**V5H2W8 Putative myosin class ii heavy chain in Ixodes ricinus**

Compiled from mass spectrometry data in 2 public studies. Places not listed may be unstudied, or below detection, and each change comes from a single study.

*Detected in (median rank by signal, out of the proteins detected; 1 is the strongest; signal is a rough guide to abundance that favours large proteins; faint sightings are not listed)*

- midgut — #58 of 940 (2 studies, 57 to 60)

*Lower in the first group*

- midgut of adult female Ixodes ricinus ticks; 4 days after detachment vs unfed: 2.3-fold (n=3)
- midgut of adult female Ixodes ricinus ticks; 6 days after detachment vs unfed: 1.8-fold (n=3)